# Protein SEC13 homolog (sec13), Xenopus tropicalis [Q6P812]

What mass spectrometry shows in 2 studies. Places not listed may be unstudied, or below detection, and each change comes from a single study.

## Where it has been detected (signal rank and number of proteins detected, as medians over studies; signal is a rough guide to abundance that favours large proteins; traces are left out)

- back skin; no. 490 of 2100 (1 study)
- toe tip; no. 630 of 2300 (1 study)
- toe tip with claw; no. 640 of 2100 (1 study)
- embryo; no. 850 of 1900 (1 study)